Gallus gallus NP_001001531.1, RNA-binding protein FUS

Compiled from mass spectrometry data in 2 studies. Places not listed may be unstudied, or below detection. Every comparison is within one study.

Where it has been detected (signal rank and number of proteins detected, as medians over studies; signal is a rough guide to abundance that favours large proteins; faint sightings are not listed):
* DF-1 cells | #660 of 2800 (1 study)
* DF-1 cells (Gallus gallus with Infectious bursal disease virus) | #740 of 2900 (1 study)
* upper beak epithelium | #960 of 1500 (1 study)